## Ketogenic LCT diet versus control diet in WM3311 melanoma xenograft tumors in mice

WM3311 is a human melanoma cell line without BRAF or NRAS mutations. It was grown as xenografts in immunocompromised mice that were then fed a control diet or a ketogenic diet based on long-chain triglycerides. Whole tumors were analysed with a targeted panel of amino acids, amines, organic acids, fatty acids and bile acids.

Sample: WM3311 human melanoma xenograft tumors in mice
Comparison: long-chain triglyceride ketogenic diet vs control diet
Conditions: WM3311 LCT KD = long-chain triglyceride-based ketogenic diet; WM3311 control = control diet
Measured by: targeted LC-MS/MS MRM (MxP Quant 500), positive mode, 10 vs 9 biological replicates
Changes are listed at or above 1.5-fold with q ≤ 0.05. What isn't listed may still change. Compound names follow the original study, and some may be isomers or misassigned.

Of 69 compounds tested, 7 were higher and 4 lower in “WM3311 LCT KD” than in “WM3311 control”.

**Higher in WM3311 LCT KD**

| molecule | fold | consistent replicates |
| --- | --- | --- |
| 3-Aminobutyric acid | 52x | 10/10 |
| Taurocholic acid | 4.2x | 10/10 |
| Betaine | 3.8x | 10/10 |
| Tauromuricholic acid | 3.7x | 10/10 |
| Indoxyl sulfate | 1.9x | 10/10 |
| Arachidonic acid | 1.8x | 10/10 |
| DHA | 1.6x | 10/10 |

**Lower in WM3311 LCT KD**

| name | fold | consistent replicates |
| --- | --- | --- |
| 2-Aminoadipic acid | 1.9x | 10/10 |
| Homoarginine | 1.7x | 9/10 |
| Valine | 1.6x | 10/10 |
| Threonine | 1.5x | 10/10 |

Increases in 3-aminobutyric acid, betaine and taurine-conjugated bile acids come with higher arachidonic acid and DHA. 2-Aminoadipic acid, homoarginine, valine and threonine fall. The bile acids probably reach the tumor through its blood supply.